Title: OprA, Osmosensory protein A in Mycobacterium tuberculosis [O33361]

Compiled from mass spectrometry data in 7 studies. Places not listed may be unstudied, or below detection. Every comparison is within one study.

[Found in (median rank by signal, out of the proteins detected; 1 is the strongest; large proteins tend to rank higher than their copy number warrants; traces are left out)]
cultured cells: rank 1300 of 2300 (6 studies, 1000 to 1800)

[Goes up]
cell pellets of Mycobacterium tuberculosis cultures | streptomycin and telaprevir vs streptomycin alone | 1.6x (n=3)

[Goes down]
cell lysate of Mycobacterium tuberculosis clinical isolate S169 cultures | acid stress pH 4.5 vs pH 6.5 | 2.4x (n=3)